**TG O-52:0**

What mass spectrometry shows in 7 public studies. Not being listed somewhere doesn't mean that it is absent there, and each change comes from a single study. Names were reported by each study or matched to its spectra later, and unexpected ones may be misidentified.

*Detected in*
- blood plasma (Mus musculus)  2 studies
- 22Rv1 cells (Homo sapiens)  1 study
- blood plasma (Homo sapiens)  1 study
- HT-1080 cells (Homo sapiens)  1 study
- heart (Mus musculus)  1 study
- heart ventricle (Mus musculus)  1 study

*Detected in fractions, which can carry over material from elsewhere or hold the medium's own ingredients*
- skeletal muscle, mitochondria (Homo sapiens)  1 study
- kidney cortex, mitochondria (Rattus norvegicus)  1 study

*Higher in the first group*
- alkylglycerol diet vs standard chow, in dilated cardiomyopathy [blood plasma of 26-week-old female mice]: 1.8× (n=7)
- alkylglycerol diet vs standard chow, in non-transgenic mice [blood plasma of 26-week-old female mice]: 1.6× (n=11)
- alkylglycerol diet vs standard chow, in dilated cardiomyopathy [ventricles of 26-week-old female mice]: 6.6× (n=7)
- alkylglycerol diet vs standard chow, in non-transgenic mice [ventricles of 26-week-old female mice]: 9.3× (n=11)
- alkylglycerol diet vs standard chow, in dilated cardiomyopathy [ventricles of 26-week-old male mice]: 4× (n=8)
- alkylglycerol diet vs standard chow, in non-transgenic mice [ventricles of 26-week-old male mice]: 7.1× (n=7)